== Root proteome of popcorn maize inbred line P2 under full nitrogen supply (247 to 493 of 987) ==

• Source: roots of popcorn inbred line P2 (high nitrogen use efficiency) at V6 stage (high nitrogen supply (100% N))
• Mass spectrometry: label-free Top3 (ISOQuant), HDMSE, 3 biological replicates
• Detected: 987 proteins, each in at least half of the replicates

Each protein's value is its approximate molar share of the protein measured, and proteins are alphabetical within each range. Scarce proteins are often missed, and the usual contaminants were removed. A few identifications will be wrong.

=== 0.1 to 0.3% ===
• A0A804N5U7, H(+)-exporting diphosphatase
• A0A804NQF9, DLH domain-containing protein
• A0A804R918, Pept_C1 domain-containing protein
• atp4, ATP synthase protein MI25
• LOC100272371, Isocitrate dehydrogenase
• LOC100274535, Ras-related protein RABH1b
• LOC100277743, Lipase_3 domain-containing protein
• LOC100279940, Eukaryotic aspartyl protease family protein
• LOC100280083, V-type proton ATPase subunit
• LOC100281040, Aconitate hydratase
• LOC100281207, Transmembrane 9 superfamily member
• LOC100282843, GTP-binding nuclear protein
• LOC100284460, Tobamovirus multiplication protein 2A
• LOC100285146, adenine phosphoribosyltransferase
• LOC100285997, shikimate dehydrogenase (NADP(+))
• LOC100286036, Malic enzyme
• LOC100501867, Guanosine nucleotide diphosphate dissociation inhibitor
• LOC103638152, LIMR family protein
• LOC103638381, Formate dehydrogenase, mitochondrial
• LOC103640907, Alanine--tRNA ligase
• LOC103646899, Aconitate hydratase
• LOC103650892, 60S ribosomal protein L5-1 homolog a
• LOC109943525, Phenylalanine ammonia-lyase
• LOC541699, 6-phosphogluconate dehydrogenase, decarboxylating
• LOC542417, Tubulin beta chain
• LOC542454, 60S acidic ribosomal protein P0
• LOC542702, phospholipase D
• LOC778437, High-affinity nitrate transporter
• pht1, H(+)/Pi cotransporter
• ZEAMMB73_Zm00001d040084, Fructose-bisphosphate aldolase

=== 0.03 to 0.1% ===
• A0A804M2Q3, Microsomal glutathione S-transferase 3
• A0A804M4G2, PEROXIDASE_4 domain-containing protein
• A0A804M883, Pyruvate kinase
• A0A804N4B1, Sucrose transport protein SUC4
• A0A804N6L9, Alpha-galactosidase
• A0A804NLI1, 6-phosphogluconate dehydrogenase, decarboxylating
• A0A804PVU6, Elongation factor 1-gamma
• A0A804QBI8, Transmembrane 9 superfamily member
• A0A804QF98, PEROXIDASE_4 domain-containing protein
• A0A804QJX5, 3-hydroxybutyryl-CoA epimerase
• A0A804QN37, ATP synthase subunit beta
• A0A804QZ77, 3-oxoacyl-[acyl-carrier-protein] synthase
• A0A804R818, Calcium-dependent phosphotriesterase superfamily protein
• aoc, allene-oxide cyclase
• APY3_2, Putative apyrase 3
• atp8, H(+)-transporting two-sector ATPase
• CEBIP_0, Chitin elicitor-binding protein
• CPN60II, Chaperonin CPN60-2, mitochondrial
• GDH1, Glutamate dehydrogenase
• glossy8, B-keto acyl reductase
• HIR3, Hypersensitive induced reaction3
• LOC100136879, CSC1-like protein ERD4
• LOC100191479, Transmembrane 9 superfamily member
• LOC100191540, Pro-resilin
• LOC100191638, Late embryogenesis abundant protein group 2
• LOC100191912, 60S ribosomal protein L13a-1
• LOC100192002, Calcium pump2
• LOC100192102, GDP-mannose 35-epimerase
• LOC100192461, Serine hydroxymethyltransferase
• LOC100192778, 60S ribosomal protein L22-2
• LOC100192829, Enoyl-[acyl-carrier-protein] reductase
• LOC100193000, Triose-phosphate isomerase
• LOC100193158, Ras-related protein RABA1f
• LOC100193263, 40S ribosomal protein S26
• LOC100193501, Clathrin heavy chain
• LOC100193519, Enoyl-[acyl-carrier-protein] reductase [NADH] chloroplastic
• LOC100193617, Importin N-terminal domain-containing protein
• LOC100193726, Coatomer subunit gamma
• LOC100193878, 60S ribosomal protein L11-1
• LOC100194044, Ribosomal_S10 domain-containing protein
• LOC100194138, Coatomer subunit gamma
• LOC100194153, 60S ribosomal protein L37a
• LOC100194311, Proteasome subunit beta
• LOC100216841, Ribosomal protein L19
• LOC100217069, Nascent polypeptide-associated complex subunit alpha-like protein 3
• LOC100217128, Isocitrate dehydrogenase
• LOC100217141, Purple acid phosphatase
• LOC100217188, Heat shock 70 kDa protein 14
• LOC100217203, Serine/arginine-rich-splicing factor SR34-like
• LOC100272602, ADP,ATP carrier protein
• LOC100273104, Peroxidase
• LOC100273311, Aspartate aminotransferase
• LOC100273341, 40S ribosomal protein S18
• LOC100273624, Tropinone reductase-like protein
• LOC100273676, dihydroxy-acid dehydratase
• LOC100273717, DEAD-box ATP-dependent RNA helicase 56
• LOC100273868, ATP citrate synthase
• LOC100273881, Dolichyl-diphosphooligosaccharide--protein glycosyltransferase subunit 2
• LOC100274054, FAS1 domain-containing protein
• LOC100274264, Malate dehydrogenase
• LOC100274292, Hydroxyproline-rich glycoprotein family protein
• LOC100274311, methylmalonate-semialdehyde dehydrogenase (CoA acylating)
• LOC100274318, Mitochondrial dicarboxylate/tricarboxylate transporter DTC
• LOC100274472, Glutamate-oxaloacetate transaminase5
• LOC100274554, Alpha-galactosidase
• LOC100274585, Dirigent protein
• LOC100276245, Peroxidase
• LOC100276369, Aspartate aminotransferase
• LOC100278982, Protein kinase domain-containing protein
• LOC100279194, Acetyl-coenzyme A synthetase
• LOC100279748, phosphoenolpyruvate carboxykinase (ATP)
• LOC100279930, Succinate dehydrogenase [ubiquinone] flavoprotein subunit, mitochondrial
• LOC100279996, Beta-D-xylosidase 4
• LOC100280155, Phospholipase D
• LOC100280237, Ribonuclease
• LOC100280289, SecY protein transport family protein
• LOC100280321, Cysteine synthase
• LOC100280449, Pyrophosphate--fructose 6-phosphate 1-phosphotransferase subunit alpha
• LOC100280498, Putative TCP-1/cpn60 chaperonin family protein isoform 1
• LOC100280644, Ribose-phosphate pyrophosphokinase 4
• LOC100280657, Ribos_L4_asso_C domain-containing protein
• LOC100280801, 40S ribosomal protein S25
• LOC100281806, Heat shock cognate 70 kDa protein 2
• LOC100282067, Aspergillus nuclease S1
• LOC100282099, PRA1 family protein
• LOC100282124, Peroxidase
• LOC100282128, Short chain alcohol dehydrogenase1
• LOC100282267, Actin
• LOC100282431, Peroxidase
• LOC100282503, L-lactate dehydrogenase
• LOC100282600, Transmembrane 9 superfamily member
• LOC100282637, BR-signaling kinase 3
• LOC100282651, Wound/stress protein
• LOC100282717, 40S ribosomal protein S3a
• LOC100282772, Ribosomal protein S3
• LOC100282847, UDP-glucose 6-dehydrogenase
• LOC100282948, ATP citrate synthase
• LOC100282981, Glyceraldehyde-3-phosphate dehydrogenase
• LOC100283145, Glycine-rich RNA-binding protein RZ1A
• LOC100283246, Peptidase beta subunit
• LOC100283354, Prolyl carboxypeptidase like protein
• LOC100283417, peptidylprolyl isomerase
• LOC100283444, aspartate--tRNA ligase
• LOC100283445, LL-diaminopimelate aminotransferase chloroplastic
• LOC100283475, Peptidyl-prolyl cis-trans isomerase
• LOC100283613, SEC13-related protein
• LOC100283716, T-complex protein 1 subunit alpha
• LOC100283910, Metal transporter Nramp3
• LOC100283947, Calnexin
• LOC100283974, S5 DRBM domain-containing protein
• LOC100284180, 40S ribosomal protein S24
• LOC100284286, Succinate--CoA ligase
• LOC100284305, ADP/ATP translocase
• LOC100284362, Aspartic proteinase A1
• LOC100284431, Harpin-induced protein
• LOC100284805, HXXXD-type acyl-transferase family protein
• LOC100284808, 40S ribosomal protein S26
• LOC100284817, Phosphoserine aminotransferase
• LOC100284967, VWFA domain-containing protein
• LOC100285108, HATPase_c domain-containing protein
• LOC100285201, Transaminase/ transferase, transferring nitrogenous groups
• LOC100285319, Harpin-induced protein
• LOC100285365, NAD(P)H dehydrogenase (quinone)
• LOC100285512, Cytochrome b561 and DOMON domain-containing protein
• LOC100285986, Proteasome subunit alpha type
• LOC100286091, Caffeoyl-CoA O-methyltransferase 1
• LOC100304277, Aconitate hydratase
• LOC100304315, Aconitate hydratase
• LOC100381466, Putative elongation factor 1-gamma 2
• LOC100381530, T-complex protein 1 subunit delta
• LOC100382075, 60S ribosomal protein L4-1
• LOC100382805, Glucose-6-phosphate isomerase
• LOC100382860, E1 ubiquitin-activating enzyme
• LOC100382880, Cell division cycle protein 48
• LOC100382965, 26S proteasome non-ATPase regulatory subunit 1 homolog
• LOC100383209, valine--tRNA ligase
• LOC100383248, DEAD-box ATP-dependent RNA helicase 14
• LOC100383446, Coatomer subunit beta
• LOC100383470, Monocopper oxidase-like protein SKU5
• LOC100383778, Thaumatin-like protein
• LOC100383847, oxoglutarate dehydrogenase (succinyl-transferring)
• LOC100383926, Calcium-transporting ATPase
• LOC100384185, Eukaryotic translation initiation factor 5B
• LOC100384215, Phenylalanine ammonia-lyase
• LOC100384441, Peroxidase
• LOC100384840, Coatomer subunit beta
• LOC100501115, Transmembrane 9 superfamily member
• LOC100501384, MA3 domain-containing protein
• LOC100502020, Fructose-bisphosphate aldolase
• LOC100502231, Plasma membrane ATPase
• LOC103504721, 60S ribosomal protein L36
• LOC103629384, Chaperonin 60 subunit beta 2 chloroplastic
• LOC103629440, VWFA domain-containing protein
• LOC103629584, 60S acidic ribosomal protein P3
• LOC103630430, Delta-1-pyrroline-5-carboxylate synthase
• LOC103630517, Putative leucine-rich repeat receptor-like protein kinase family protein
• LOC103630607, O-methyltransferase ZRP4
• LOC103632254, Gal_mutarotas_2 domain-containing protein
• LOC103633334, ARM repeat superfamily protein
• LOC103635138, H(+)-exporting diphosphatase
• LOC103635381, Peroxidase
• LOC103637608, Carboxypeptidase
• LOC103637845, C2 domain-containing protein
• LOC103643205, Transmembrane 9 superfamily member
• LOC103643902, Exportin-2
• LOC103645748, K(+) efflux antiporter 2 chloroplastic
• LOC103646667, Putative translation elongation/initiation factor family protein
• LOC103647315, LEA_2 domain-containing protein
• LOC103647744, V-ATPase_H_C domain-containing protein
• LOC103647877, Peroxidase
• LOC103650330, Beta-glucosidase 17
• LOC103651348, glutamate synthase (NADH)
• LOC103652531, ABC transporter B family member 9
• LOC103652905, Protein transport protein SEC23
• LOC103653801, Adenosine kinase
• LOC103654814, Coatomer subunit beta'
• LOC107546759, Peroxidase
• LOC110566978, Germin-like protein
• LOC541705, Pyruvate dehydrogenase E1 component subunit beta
• LOC541795, Voltage-dependent anion channel protein1b
• LOC541946, Glycine cleavage system P protein
• LOC542115, Lactoylglutathione lyase
• LOC542166, 4-coumarate--CoA ligase
• LOC542177, Pyruvate kinase
• LOC542217, Alpha-mannosidase
• LOC542357, Proliferating cell nuclear antigen
• LOC542459, S-(hydroxymethyl)glutathione dehydrogenase
• LOC542510, Phosphotransferase
• LOC542525, chitinase
• LOC542617, 40S ribosomal protein S27
• LOC542641, 40S ribosomal protein S24
• LOC542725, RRM domain-containing protein
• LOC542727, 3-phosphoshikimate 1-carboxyvinyltransferase
• LOC542747, Eukaryotic translation initiation factor 3 subunit A
• LOC732740, Serine/threonine-protein phosphatase 2A 65 kDa regulatory subunit A beta isoform
• LOC732808, Luminal-binding protein 5
• lox3, Lipoxygenase
• nad1, NADH-ubiquinone oxidoreductase chain 1
• P30792, 2,3-bisphosphoglycerate-independent phosphoglycerate mutase
• PDIL1-1, Protein disulfide-isomerase
• PER42, Peroxidase 42
• PER70, Peroxidase 70
• PFP-ALPHA, Pyrophosphate--fructose 6-phosphate 1-phosphotransferase subunit alpha
• PHI1, Glucose-6-phosphate isomerase, cytosolic
• SAG, Senescence associated protein
• UPTG, Probable UDP-arabinopyranose mutase 1
• YPTM2, GTP-binding protein YPTM2
• ZEAMMB73_Zm00001d003457, PLAT domain-containing protein 3
• ZEAMMB73_Zm00001d008619, Triose phosphate isomerase3
• ZEAMMB73_Zm00001d010413, ER membrane protein complex subunit 1
• ZEAMMB73_Zm00001d013809, Protein DETOXIFICATION
• ZEAMMB73_Zm00001d028367, Purple acid phosphatase
• ZEAMMB73_Zm00001d031657, Purple acid phosphatase
• ZEAMMB73_Zm00001d038085, Protein RETICULATA-RELATED 4 chloroplastic
• ZEAMMB73_Zm00001d038792, Phosphotransferase
• ZmpDCT2, Dicarboxylic acid transporter2
• ZmpOMT1, Oxo-glutarate/malate transporter1